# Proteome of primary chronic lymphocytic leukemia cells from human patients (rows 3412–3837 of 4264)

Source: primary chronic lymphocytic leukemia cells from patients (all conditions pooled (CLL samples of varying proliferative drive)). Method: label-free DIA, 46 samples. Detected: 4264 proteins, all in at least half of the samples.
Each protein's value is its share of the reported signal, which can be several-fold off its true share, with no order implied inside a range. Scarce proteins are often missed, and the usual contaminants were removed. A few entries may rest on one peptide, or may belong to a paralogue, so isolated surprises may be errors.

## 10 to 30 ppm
ATP-binding cassette sub-family D member 3 (ABCD3) [P28288]; Actin-binding LIM protein 1 (ABLIM1) [O14639]; BRCA1-A complex subunit Abraxas 1 (ABRAXAS1) [Q6UWZ7]; Actin-related protein 5 (ACTR5) [Q9H9F9]; Adenosine deaminase (ADA) [P00813]; Disintegrin and metalloproteinase domain-containing protein 17 (ADAM17) [P78536]; Protein argonaute-2 (AGO2) [Q9UKV8]; Axin interactor, dorsalization-associated protein (AIDA) [Q96BJ3]; RAC-beta serine/threonine-protein kinase (AKT2) [P31751]; Dolichyl pyrophosphate Man9GlcNAc2 alpha-1,3-glucosyltransferase (ALG6) [Q9Y672]; Aprataxin (APTX) [Q7Z2E3]; Armadillo repeat-containing protein 1 (ARMC1) [Q9NVT9]; Damage-control phosphatase ARMT1 (ARMT1) [Q9H993]; Autophagy protein 5 (ATG5) [Q9H1Y0]; Sodium/potassium-transporting ATPase subunit beta-1 (ATP1B1) [P05026].
V-type proton ATPase subunit D (ATP6V1D) [Q9Y5K8]; ATP synthase mitochondrial F1 complex assembly factor 1 (ATPAF1) [Q5TC12]; Late secretory pathway protein AVL9 homolog (AVL9) [Q8NBF6]; Transcription regulator protein BACH2 (BACH2) [Q9BYV9]; Protein bicaudal D homolog 2 (BICD2) [Q8TD16]; Bridging integrator 3 (BIN3) [Q9NQY0]; Serine hydrolase BPHL (BPHL) [Q86WA6]; TATA-binding protein-associated factor 172 (BTAF1) [O14981]; Calcium/calmodulin-dependent protein kinase type 1D (CAMK1D) [Q8IU85]; Calcium-regulated heat-stable protein 1 (CARHSP1) [Q9Y2V2]; Chromobox protein homolog 7 (CBX7) [O95931]; Coiled-coil domain-containing protein 25 (CCDC25) [Q86WR0]; PAT complex subunit CCDC47 (CCDC47) [Q96A33]; Cyclin-L1 (CCNL1) [Q9UK58]; Cyclin-Y (CCNY) [Q8ND76].
CD27 antigen (CD27) [P26842]; Cytidine deaminase (CDA) [P32320]; Cell division cycle protein 16 homolog (CDC16) [Q13042]; Cyclin-dependent kinase 13 (CDK13) [Q14004]; Liver carboxylesterase 1 (CES1) [P23141]; Small ribosomal subunit protein mS37 (CHCHD1) [Q96BP2]; Calcineurin B homologous protein 1 (CHP1) [Q99653]; Polyribonucleotide 5'-hydroxyl-kinase Clp1 (CLP1) [Q92989]; Mitochondrial disaggregase (CLPB) [Q9H078]; CCR4-NOT transcription complex subunit 3 (CNOT3) [O75175]; CCR4-NOT transcription complex subunit 6-like (CNOT6L/CNOT6) [Q96LI5]; Cordon-bleu protein-like 1 (COBLL1) [Q53SF7]; COMM domain-containing protein 9 (COMMD9) [Q9P000]; COP9 signalosome complex subunit 7a (COPS7A) [Q9UBW8]; Ubiquinone biosynthesis O-methyltransferase, mitochondrial (COQ3) [Q9NZJ6].
Beta/gamma crystallin domain-containing protein 1 (CRYBG1) [Q9Y4K1]; Quinone oxidoreductase-like protein 1 (CRYZL1) [O95825]; RNA polymerase-associated protein CTR9 homolog (CTR9) [Q6PD62]; Cullin-1 (CUL1) [Q13616]; Cullin-4A (CUL4A) [Q13619]; Spliceosome-associated protein CWC27 homolog (CWC27) [Q6UX04]; CYFIP-related Rac1 interactor A (CYRIA) [Q9H0Q0]; Serine/threonine-protein kinase DCLK2 (DCLK2) [Q8N568]; DENN domain-containing protein 2D (DENND2D) [Q9H6A0]; Dihydroorotate dehydrogenase (quinone), mitochondrial (DHODH) [Q02127]; ATP-dependent DNA/RNA helicase DHX36 (DHX36) [Q9H2U1]; Dystrophin (DMD) [P11532]; DNA (cytosine-5)-methyltransferase 1 (DNMT1) [P26358]; Dual specificity protein phosphatase 3 (DUSP3) [P51452]; Cytoplasmic dynein 1 light intermediate chain 2 (DYNC1LI2) [O43237].
EH domain-binding protein 1-like protein 1 (EHBP1L1) [Q8N3D4]; ER membrane protein complex subunit 1 (EMC1) [Q8N766]; ER membrane protein complex subunit 10 (EMC10) [Q5UCC4]; ER membrane protein complex subunit 4 (EMC4) [Q5J8M3]; Endonuclease G, mitochondrial (ENDOG) [Q14249]; General transcription and DNA repair factor IIH helicase subunit XPD (ERCC2) [P18074]; Constitutive coactivator of peroxisome proliferator-activated receptor gamma (FAM120B) [Q96EK7]; F-BAR domain only protein 1 (FCHO1) [O14526]; Ficolin-1 (FCN1) [O00602]; FAD-dependent oxidoreductase domain-containing protein 1 (FOXRED1) [Q96CU9]; UDP-glucose 4-epimerase (GALE) [Q14376]; Guanylate-binding protein 5 (GBP5) [Q96PP8]; Gem-associated protein 5 (GEMIN5) [Q8TEQ6]; Golgi to ER traffic protein 4 homolog (GET4) [Q7L5D6]; Glutamine--fructose-6-phosphate aminotransferase [isomerizing] 1 (GFPT1) [Q06210].
Beta-galactosidase (GLB1) [P16278]; Golgi apparatus protein 1 (GLG1) [Q92896]; Golgin subfamily B member 1 (GOLGB1) [Q14789]; Platelet glycoprotein Ib beta chain (GP1BB) [P13224]; Alanine aminotransferase 2 (GPT2) [Q8TD30]; Transcription initiation factor IIE subunit beta (GTF2E2) [P29084]; General transcription factor 3C polypeptide 4 (GTF3C4) [Q9UKN8]; General transcription factor 3C polypeptide 5 (GTF3C5) [Q9Y5Q8]; Hemoglobin subunit delta (HBD) [P02042]; Histone deacetylase 7 (HDAC7) [Q8WUI4]; Heme-binding protein 1 (HEBP1) [Q9NRV9]; Huntingtin (HTT) [P42858]; Interferon-induced protein with tetratricopeptide repeats 5 (IFIT5) [Q13325]; Intraflagellar transport protein 27 homolog (IFT27) [Q9BW83]; Chromatin-remodeling ATPase INO80 (INO80) [Q9ULG1].
Inositol polyphosphate 1-phosphatase (INPP1) [P49441]; Integrator complex subunit 1 (INTS1) [Q8N201]; Integrator complex subunit 10 (INTS10) [Q9NVR2]; Importin-4 (IPO4) [Q8TEX9]; Interferon regulatory factor 5 (IRF5) [Q13568]; E3 ubiquitin-protein ligase Itchy homolog (ITCH) [Q96J02]; Inositol 1,4,5-trisphosphate receptor-interacting protein (ITPRIP) [Q8IWB1]; KxDL motif-containing protein 1 (KXD1) [Q9BQD3]; Neutrophil gelatinase-associated lipocalin (LCN2) [P80188]; Acyl-CoA:lysophosphatidylglycerol acyltransferase 1 (LPGAT1) [Q92604]; Leucine-rich repeat and WD repeat-containing protein 1 (LRWD1) [Q9UFC0]; U6 snRNA-associated Sm-like protein LSm1 (LSM1) [O15116]; Lymphocyte antigen 75 (LY75) [O60449]; LYR motif-containing protein 4 (LYRM4) [Q9HD34]; m-AAA protease-interacting protein 1, mitochondrial (MAIP1) [Q8WWC4].
Mucosa-associated lymphoid tissue lymphoma translocation protein 1 (MALT1) [Q9UDY8]; Alpha-mannosidase 2 (MAN2A1) [Q16706]; Mitogen-activated protein kinase 9 (MAPK9) [P45984]; Methyl-CpG-binding domain protein 3 (MBD3) [O95983]; Mediator of RNA polymerase II transcription subunit 21 (MED21) [Q13503]; Myocyte-specific enhancer factor 2D (MEF2D) [Q14814]; MIF4G domain-containing protein (MIF4GD) [A9UHW6]; GATOR2 complex protein MIOS (MIOS) [Q9NXC5]; Protein ENL (MLLT1) [Q03111]; MMS19 nucleotide excision repair protein homolog (MMS19) [Q96T76]; CDK-activating kinase assembly factor MAT1 (MNAT1) [P51948]; M-phase phosphoprotein 8 (MPHOSPH8) [Q99549]; M-phase-specific PLK1-interacting protein (MPLKIP) [Q8TAP9]; Large ribosomal subunit protein uL13m (MRPL13) [Q9BYD1]; Large ribosomal subunit protein bL28m (MRPL28) [Q13084].
Large ribosomal subunit protein uL30m (MRPL30) [Q8TCC3]; Small ribosomal subunit protein uS14m (MRPS14) [O60783]; Small ribosomal subunit protein mS25 (MRPS25) [P82663]; Mitochondrial peptide methionine sulfoxide reductase (MSRA) [Q9UJ68]; Mitochondrial fission regulator 1-like (MTFR1L) [Q9H019]; Monofunctional C1-tetrahydrofolate synthase, mitochondrial (MTHFD1L) [Q6UB35]; Unconventional myosin-Va (MYO5A) [Q9Y4I1]; Glutamine-dependent NAD(+) synthetase (NADSYN1) [Q6IA69]; Alpha-N-acetylgalactosaminidase (NAGA) [P17050]; Cytoplasmic protein NCK2 (NCK2) [O43639]; Protein arginine methyltransferase NDUFAF7, mitochondrial (NDUFAF7) [Q7L592]; NADH dehydrogenase [ubiquinone] flavoprotein 3, mitochondrial (NDUFV3) [P56181]; Nuclear factor of activated T-cells, cytoplasmic 3 (NFATC3) [Q12968]; Protein NipSnap homolog 3A (NIPSNAP3A) [Q9UFN0]; NF-kappa-B-activating protein (NKAP) [Q8N5F7].
Nucleolar protein 11 (NOL11) [Q9H8H0]; U3 small nucleolar RNA-associated protein NOL7 (NOL7) [Q9UMY1]; Nucleolar protein 16 (NOP16) [Q9Y3C1]; Sterol-4-alpha-carboxylate 3-dehydrogenase, decarboxylating (NSDHL) [Q15738]; Origin recognition complex subunit 2 (ORC2) [Q13416]; Origin recognition complex subunit 5 (ORC5) [O43913]; ORM1-like protein 3 (ORMDL3) [Q8N138]; Protein mono-ADP-ribosyltransferase PARP4 (PARP4) [Q9UKK3]; Protein mono-ADP-ribosyltransferase PARP9 (PARP9) [Q8IXQ6]; PCNA-interacting partner (PARPBP) [Q9NWS1]; Pericentriolar material 1 protein (PCM1) [Q15154]; Retinal rod rhodopsin-sensitive cGMP 3',5'-cyclic phosphodiesterase subunit delta (PDE6D) [O43924]; Peroxisomal biogenesis factor 19 (PEX19) [P40855]; Phosphatidylinositol 4-kinase alpha (PI4KA) [P42356]; Polymeric immunoglobulin receptor (PIGR) [P01833].
Membrane-associated phosphatidylinositol transfer protein 2 (PITPNM2) [Q9BZ72]; 1-phosphatidylinositol 4,5-bisphosphate phosphodiesterase beta-2 (PLCB2) [Q00722]; 1-phosphatidylinositol 4,5-bisphosphate phosphodiesterase gamma-1 (PLCG1) [P19174]; GDP-fucose protein O-fucosyltransferase 1 (POFUT1) [Q9H488]; DNA polymerase delta catalytic subunit (POLD1) [P28340]; DNA polymerase delta subunit 3 (POLD3) [Q15054]; DNA-directed RNA polymerase I subunit RPA49 (POLR1E) [Q9GZS1]; Periphilin-1 (PPHLN1) [Q8NEY8]; Serine/threonine-protein phosphatase 2A 56 kDa regulatory subunit alpha isoform (PPP2R5A) [Q15172]; Serine/threonine-protein phosphatase 2B catalytic subunit beta isoform (PPP3CB) [P16298]; Serine/threonine-protein phosphatase 6 regulatory subunit 3 (PPP6R3) [Q5H9R7]; Pre-mRNA-processing factor 39 (PRPF39) [Q86UA1]; Protein PRRC2A (PRRC2A) [P48634]; 26S proteasome non-ATPase regulatory subunit 10 (PSMD10) [O75832]; Tyrosine-protein phosphatase non-receptor type 18 (PTPN18) [Q99952].
Tyrosine-protein phosphatase non-receptor type 23 (PTPN23) [Q9H3S7]; Receptor-type tyrosine-protein phosphatase epsilon (PTPRE) [P23469]; Receptor-type tyrosine-protein phosphatase eta (PTPRJ) [Q12913]; Pumilio homolog 1 (PUM1) [Q14671]; Rab GTPase-activating protein 1-like (RABGAP1L) [Q5R372]; RNA binding protein fox-1 homolog 2 (RBFOX2/RBFOX1) [O43251]; RNA-binding protein 28 (RBM28) [Q9NW13]; Reticulocalbin-2 (RCN2) [Q14257]; Receptor-interacting serine/threonine-protein kinase 3 (RIPK3) [Q9Y572]; E3 ubiquitin-protein ligase RNF113A (RNF113A) [O15541]; Small ribosomal subunit protein eS4, Y isoform 1 (RPS4Y1) [P22090]; N-terminal kinase-like protein (SCYL1) [Q96KG9]; Serpin H1 (SERPINH1) [P50454]; Histone-lysine N-methyltransferase SETDB1 (SETDB1) [Q15047]; Probable helicase senataxin (SETX) [Q7Z333].
NAD-dependent protein deacetylase sirtuin-3, mitochondrial (SIRT3) [Q9NTG7]; Mitochondrial dicarboxylate carrier (SLC25A10) [Q9UBX3]; Sorting nexin-27 (SNX27) [Q96L92]; Transcription factor Sp1 (SP1) [P08047]; Spastin (SPAST) [Q9UBP0]; Sequestosome-1 (SQSTM1) [Q13501]; Signal transducing adapter molecule 2 (STAM2) [O75886]; STE20/SPS1-related proline-alanine-rich protein kinase (STK39) [Q9UEW8]; Striatin-interacting protein 1 (STRIP1) [Q5VSL9]; Syntaxin-5 (STX5) [Q13190]; Syntaxin-6 (STX6) [O43752]; Transforming acidic coiled-coil-containing protein 1 (TACC1) [O75410]; Tubulin-specific chaperone D (TBCD) [Q9BTW9]; V-type proton ATPase 116 kDa subunit a 3 (TCIRG1) [Q13488]; Testis-expressed protein 10 (TEX10) [Q9NXF1].
THO complex subunit 7 (THOC7) [Q6I9Y2]; Transmembrane protein 245 (TMEM245) [Q9H330]; TOX high mobility group box family member 3 (TOX3/TOX4) [O15405]; E3 ubiquitin-protein ligase TRIM33 (TRIM33) [Q9UPN9]; Gamma-tubulin complex component 3 (TUBGCP3) [Q96CW5]; Alpha-taxilin (TXLNA) [P40222]; E3 ubiquitin-protein ligase UBR1 (UBR1) [Q8IWV7]; Putative E3 ubiquitin-protein ligase UBR7 (UBR7) [Q8N806]; BRCA1-A complex subunit RAP80 (UIMC1) [Q96RL1]; Regulator of nonsense transcripts 2 (UPF2) [Q9HAU5]; U3 small nucleolar RNA-associated protein 15 homolog (UTP15) [Q8TED0]; Vacuolar protein sorting-associated protein 33B (VPS33B) [Q9H267]; Vacuolar protein sorting-associated protein 37A (VPS37A) [Q8NEZ2]; Vacuolar protein sorting-associated protein 52 homolog (VPS52) [Q8N1B4]; Serine/threonine-protein kinase VRK3 (VRK3) [Q8IV63].
WD repeat-containing protein 26 (WDR26) [Q9H7D7]; WD repeat-containing protein 46 (WDR46) [O15213]; WD repeat-containing protein 70 (WDR70) [Q9NW82]; 5'-3' exoribonuclease 1 (XRN1) [Q8IZH2]; Y-FGCZCont00343; Y-FGCZCont00474; Protein archease (ZBTB8OS) [Q8IWT0]; Zinc finger CCCH domain-containing protein 13 (ZC3H13) [Q5T200]; Zinc finger CCCH domain-containing protein 4 (ZC3H4) [Q9UPT8]; Zinc finger CCCH-type with G patch domain-containing protein (ZGPAT) [Q8N5A5]; Zinc finger MYM-type protein 3 (ZMYM3) [Q14202]; Zinc finger protein 800 (ZNF800) [Q2TB10].

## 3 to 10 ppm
Arf-GAP with GTPase, ANK repeat and PH domain-containing protein 2 (AGAP2) [Q99490]; 1-acyl-sn-glycerol-3-phosphate acyltransferase gamma (AGPAT3) [Q9NRZ7]; A-kinase anchor protein 12 (AKAP12) [Q02952]; Alpha-1,3/1,6-mannosyltransferase ALG2 (ALG2) [Q9H553]; AMP deaminase 2 (AMPD2) [Q01433]; Rabankyrin-5 (ANKFY1) [Q9P2R3]; Apolipoprotein L2 (APOL2) [Q9BQE5]; AT-rich interactive domain-containing protein 4B (ARID4B) [Q4LE39]; Armadillo repeat-containing protein 6 (ARMC6) [Q6NXE6]; Ubiquitin-like modifier-activating enzyme ATG7 (ATG7) [O95352]; V-type proton ATPase 116 kDa subunit a 1 (ATP6V0A1) [Q93050]; BAG family molecular chaperone regulator 4 (BAG4) [O95429]; Branched-chain-amino-acid aminotransferase, cytosolic (BCAT1) [P54687]; Bcl-2-like protein 11 (BCL2L11) [O43521]; BET1 homolog (BET1) [O15155]; 18S rRNA (guanine-N(7))-methyltransferase (BUD23) [O43709]; Caspase activity and apoptosis inhibitor 1 (CAAP1) [Q9H8G2]; Calcium/calmodulin-dependent protein kinase type II subunit gamma (CAMK2G) [Q13555]; Caspase recruitment domain-containing protein 19 (CARD19) [Q96LW7]; Coiled-coil domain-containing protein 9 (CCDC9) [Q9Y3X0]; Coiled-coil domain-containing protein 93 (CCDC93) [Q567U6].
Complement decay-accelerating factor (CD55) [P08174]; Anaphase-promoting complex subunit CDC26 (CDC26) [Q8NHZ8]; Cyclin-dependent kinase 1 (CDK1/CDK2/CDK3) [P06493]; Chromodomain Y-like protein (CDYL) [Q9Y232]; CCAAT/enhancer-binding protein zeta (CEBPZ) [Q03701]; Centrosomal protein of 57 kDa (CEP57) [Q86XR8]; Chromodomain-helicase-DNA-binding protein 1-like (CHD1L) [Q86WJ1]; Protein Churchill (CHURC1) [Q8WUH1]; CBY1-interacting BAR domain-containing protein 2 (CIBAR2) [Q6ZTR7]; Protein capicua homolog (CIC) [Q96RK0]; CLK4-associating serine/arginine rich protein (CLASRP) [Q8N2M8]; C-type lectin domain family 17, member A (CLEC17A) [Q6ZS10]; ATP-dependent clpX-like chaperone, mitochondrial (CLPX) [O76031]; Protein canopy homolog 4 (CNPY4) [Q8N129]; Consortin (CNST) [Q6PJW8]; Heme A synthase COX15 (COX15) [Q7KZN9]; C-X-C chemokine receptor type 4 (CXCR4) [P61073]; NADH-cytochrome b5 reductase 2 (CYB5R2) [Q6BCY4]; mRNA-decapping enzyme 1A (DCP1A) [Q9NPI6]; Deoxycytidylate deaminase (DCTD) [P32321]; Probable ATP-dependent RNA helicase DDX52 (DDX52) [Q9Y2R4].
ATP-dependent RNA helicase DDX54 (DDX54) [Q8TDD1]; ATP-dependent RNA helicase DDX55 (DDX55) [Q8NHQ9]; ATP-dependent RNA helicase DHX30 (DHX30) [Q7L2E3]; DnaJ homolog subfamily C member 17 (DNAJC17) [Q9NVM6]; DnaJ homolog subfamily C member 5 (DNAJC5) [Q9H3Z4]; Docking protein 1 (DOK1) [Q99704]; tRNA-dihydrouridine(47) synthase [NAD(P)(+)]-like (DUS3L) [Q96G46]; Dual specificity tyrosine-phosphorylation-regulated kinase 1A (DYRK1A) [Q13627]; Transcription factor ETV6 (ETV6) [P41212]; Exocyst complex component 8 (EXOC8) [Q8IYI6]; Fatty acid synthase (FASN) [P49327]; Fibrinogen alpha chain (FGA) [P02671]; Protein furry homolog-like (FRYL) [O94915]; N-acetylgalactosamine kinase (GALK2) [Q01415]; Golgi-specific brefeldin A-resistance guanine nucleotide exchange factor 1 (GBF1) [Q92538]; Ribosome-releasing factor 2, mitochondrial (GFM2) [Q969S9]; Gamma-glutamyl hydrolase (GGH) [Q92820]; GTPase IMAP family member 7 (GIMAP7) [Q8NHV1]; Guanine nucleotide-binding protein G(I)/G(S)/G(O) subunit gamma-10 (GNG10) [P50151]; Golgi phosphoprotein 3-like (GOLPH3L) [Q9H4A5]; G patch domain-containing protein 8 (GPATCH8) [Q9UKJ3].
GPN-loop GTPase 1 (GPN1) [Q9HCN4]; GRB2-related adapter protein 2 (GRAP2) [O75791]; General transcription factor 3C polypeptide 2 (GTF3C2) [Q8WUA4]; High mobility group protein 20A (HMG20A) [Q9NP66]; Heterogeneous nuclear ribonucleoprotein L-like (HNRNPLL) [Q8WVV9]; Hsp70-binding protein 1 (HSPBP1) [Q9NZL4]; Checkpoint protein HUS1 (HUS1) [O60921]; Intercellular adhesion molecule 1 (ICAM1) [P05362]; Immunoglobulin heavy constant alpha 2 (IGHA2) [P01877]; SOSS complex subunit C (INIP) [Q9NRY2]; Phosphatidylinositol 3,4,5-trisphosphate 5-phosphatase 2 (INPPL1) [O15357]; Integrator complex subunit 5 (INTS5) [Q6P9B9]; Importin-9 (IPO9) [Q96P70]; Interferon regulatory factor 2-binding protein 2 (IRF2BP2) [Q7Z5L9]; Integrin alpha-X (ITGAX) [P20702]; Transcription factor JunD (JUND) [P17535]; Lysine-specific histone demethylase 2 (KDM1B) [Q8NB78]; Kelch-like protein 36 (KLHL36) [Q8N4N3]; Histone-lysine N-methyltransferase 2B (KMT2B) [Q9UMN6]; Dolichyl-diphosphooligosaccharide--protein glycosyltransferase subunit KCP2 (KRTCAP2) [Q8N6L1]; L-2-hydroxyglutarate dehydrogenase, mitochondrial (L2HGDH) [Q9H9P8].
Leucine--tRNA ligase, mitochondrial (LARS2) [Q15031]; Lysosomal cobalamin transport escort protein LMBD1 (LMBRD1) [Q9NUN5]; Leucine-rich repeat-containing protein 57 (LRRC57) [Q8N9N7]; Lanosterol synthase (LSS) [P48449]; Microtubule-actin cross-linking factor 1, isoforms 1/2/3/4/5 (MACF1) [Q9UPN3]; Serine/threonine-protein kinase MARK2 (MARK2) [Q7KZI7]; Methionine--tRNA ligase, mitochondrial (MARS2) [Q96GW9]; Microtubule-associated serine/threonine-protein kinase 3 (MAST3) [O60307]; Mediator of RNA polymerase II transcription subunit 11 (MED11) [Q9P086]; Mediator of RNA polymerase II transcription subunit 20 (MED20) [Q9H944]; Mediator of RNA polymerase II transcription subunit 23 (MED23) [Q9ULK4]; eEF1A lysine and N-terminal methyltransferase (METTL13) [Q8N6R0]; Alpha-1,3-mannosyl-glycoprotein 2-beta-N-acetylglucosaminyltransferase (MGAT1) [P26572]; Melanoma inhibitory activity protein 2 (MIA2) [Q96PC5]; MRG/MORF4L-binding protein (MRGBP) [Q9NV56]; Large ribosomal subunit protein mL48 (MRPL48) [Q96GC5]; Small ribosomal subunit protein bS21m (MRPS21) [P82921]; Small ribosomal subunit protein uS5m (MRPS5) [P82675]; Small ribosomal subunit protein uS9m (MRPS9) [P82933]; Translation initiation factor IF-2, mitochondrial (MTIF2) [P46199]; Myeloid differentiation primary response protein MyD88 (MYD88) [Q99836].
Protein NEDD1 (NEDD1) [Q8NHV4]; Neudesin (NENF) [Q9UMX5]; Ribosyldihydronicotinamide dehydrogenase [quinone] (NQO2) [P16083]; Nuclear receptor 2C2-associated protein (NR2C2AP) [Q86WQ0]; Non-structural maintenance of chromosomes element 1 homolog (NSMCE1) [Q8WV22]; E3 SUMO-protein ligase NSE2 (NSMCE2) [Q96MF7]; NudC domain-containing protein 3 (NUDCD3) [Q8IVD9]; Origin recognition complex subunit 3 (ORC3) [Q9UBD5]; Oxidoreductase-like domain-containing protein 1 (OXLD1) [Q5BKU9]; Protein mono-ADP-ribosyltransferase PARP12 (PARP12) [Q9H0J9]; Protein mono-ADP-ribosyltransferase PARP14 (PARP14) [Q460N5]; Probable proline--tRNA ligase, mitochondrial (PARS2) [Q7L3T8]; Protein-glucosylgalactosylhydroxylysine glucosidase (PGGHG) [Q32M88]; Polyhomeotic-like protein 2 (PHC2) [Q8IXK0]; PIN2/TERF1-interacting telomerase inhibitor 1 (PINX1) [Q96BK5]; Membrane-associated phosphatidylinositol transfer protein 1 (PITPNM1) [O00562]; Arginine/serine-rich protein PNISR (PNISR) [Q8TF01]; Patatin-like phospholipase domain-containing protein 6 (PNPLA6) [Q8IY17]; DNA polymerase delta subunit 2 (POLD2) [P49005]; Peptidyl-prolyl cis-trans isomerase F, mitochondrial (PPIF) [P30405]; RING-type E3 ubiquitin-protein ligase PPIL2 (PPIL2) [Q13356].
Inositol hexakisphosphate and diphosphoinositol-pentakisphosphate kinase 2 (PPIP5K2) [O43314]; Serine/threonine-protein phosphatase 2A 56 kDa regulatory subunit epsilon isoform (PPP2R5E) [Q16537]; PH and SEC7 domain-containing protein 4 (PSD4) [Q8NDX1]; Proteasome assembly chaperone 3 (PSMG3) [Q9BT73]; Paxillin (PXN) [P49023]; Queuine tRNA-ribosyltransferase accessory subunit 2 (QTRT2) [Q9H974]; RNA-binding motif, single-stranded-interacting protein 1 (RBMS1/RBMS3) [P29558]; REST corepressor 1 (RCOR1) [Q9UKL0]; Raftlin (RFTN1) [Q14699]; RING finger protein 214 (RNF214) [Q8ND24]; RPA-interacting protein (RPAIN) [Q86UA6]; Ribosome production factor 2 homolog (RPF2) [Q9H7B2]; Ribosomal protein S6 kinase alpha-5 (RPS6KA5) [O75582]; Regulatory-associated protein of mTOR (RPTOR) [Q8N122]; Remodeling and spacing factor 1 (RSF1) [Q96T23]; Reticulon-3 (RTN3) [O95197]; Protein S100-A12 (S100A12) [P80511]; NAD(+) hydrolase SARM1 (SARM1) [Q6SZW1]; Myotubularin-related protein 5 (SBF1) [O95248]; Retinoid-inducible serine carboxypeptidase (SCPEP1) [Q9HB40]; Protein SDA1 homolog (SDAD1) [Q9NVU7].
Stromal cell-derived factor 2 (SDF2) [Q99470]; Succinate dehydrogenase [ubiquinone] cytochrome b small subunit, mitochondrial (SDHD) [O14521]; SHC-transforming protein 1 (SHC1) [P29353]; Signal-induced proliferation-associated 1-like protein 1 (SIPA1L1) [O43166]; SLAM family member 6 (SLAMF6) [Q96DU3]; Solute carrier family 25 member 36 (SLC25A36/SLC25A33) [Q96CQ1]; Zinc transporter SLC39A7 (SLC39A7) [Q92504]; Mothers against decapentaplegic homolog 4 (SMAD4) [Q13485]; SWI/SNF-related matrix-associated actin-dependent regulator of chromatin subfamily A-like protein 1 (SMARCAL1) [Q9NZC9]; Sphingomyelin phosphodiesterase 4 (SMPD4) [Q9NXE4]; Transcription factor Sp3 (SP3) [Q02447]; Msx2-interacting protein (SPEN) [Q96T58]; Serine palmitoyltransferase 1 (SPTLC1) [O15269]; AMSH-like protease (STAMBPL1) [Q96FJ0]; Synapse-associated protein 1 (SYAP1) [Q96A49]; Pre-mRNA-splicing factor SYF2 (SYF2) [O95926]; Synaptojanin-2-binding protein (SYNJ2BP) [P57105]; Transforming acidic coiled-coil-containing protein 3 (TACC3) [Q9Y6A5]; Transcription initiation factor TFIID subunit 5 (TAF5) [Q15542]; Phosphatidate cytidylyltransferase, mitochondrial (TAMM41) [Q96BW9]; TBC1 domain family member 10B (TBC1D10B) [Q4KMP7].
Transcription factor 4 (TCF4) [P15884]; Transferrin receptor protein 1 (TFRC) [P02786]; Protein THEMIS2 (THEMIS2) [Q5TEJ8]; Transmembrane emp24 domain-containing protein 1 (TMED1) [Q13445]; Transmembrane protein 41B (TMEM41B) [Q5BJD5]; Tumor necrosis factor alpha-induced protein 8-like protein 2 (TNFAIP8L2) [Q6P589]; Thiopurine S-methyltransferase (TPMT) [P51580]; Translocating chain-associated membrane protein 1 (TRAM1) [Q15629]; Trafficking protein particle complex subunit 11 (TRAPPC11) [Q7Z392]; TP53-regulated inhibitor of apoptosis 1 (TRIAP1) [O43715]; E3 ubiquitin-protein ligase TRIM4 (TRIM4) [Q9C037]; Activating signal cointegrator 1 (TRIP4) [Q15650]; tRNA (adenine(58)-N(1))-methyltransferase non-catalytic subunit TRM6 (TRMT6) [Q9UJA5]; Tetratricopeptide repeat protein 9C (TTC9C) [Q8N5M4]; Tubulin beta-4A chain (TUBB4A) [P04350]; Gamma-tubulin complex component 2 (TUBGCP2) [Q9BSJ2]; Twinfilin-1 (TWF1) [Q12792]; Ubiquitin-conjugating enzyme E2 G2 (UBE2G2) [P60604]; Ubiquilin-2 (UBQLN2) [Q9UHD9]; Ubiquitin carboxyl-terminal hydrolase 48 (USP48) [Q86UV5]; Small subunit processome component 20 homolog (UTP20) [O75691].
Vacuolar protein sorting-associated protein 26C (VPS26C) [O14972]; Vacuolar protein sorting-associated protein 33A (VPS33A) [Q96AX1]; Syndetin (VPS50) [Q96JG6]; Vacuolar protein sorting-associated protein 72 homolog (VPS72) [Q15906]; Vacuolar protein sorting-associated protein 8 homolog (VPS8) [Q8N3P4]; WD repeat-containing protein 11 (WDR11) [Q9BZH6]; Y-FGCZCont00311; Y-FGCZCont00330; Protein yippee-like 5 (YPEL5) [P62699]; 3'-5' RNA helicase YTHDC2 (YTHDC2) [Q9H6S0]; Zinc finger matrin-type protein 2 (ZMAT2) [Q96NC0]; Zinc finger MIZ domain-containing protein 2 (ZMIZ2) [Q8NF64]; Zinc finger protein 687 (ZNF687) [Q8N1G0]; Zinc finger protein 740 (ZNF740) [Q8NDX6]; Zinc finger protein 787 (ZNF787) [Q6DD87].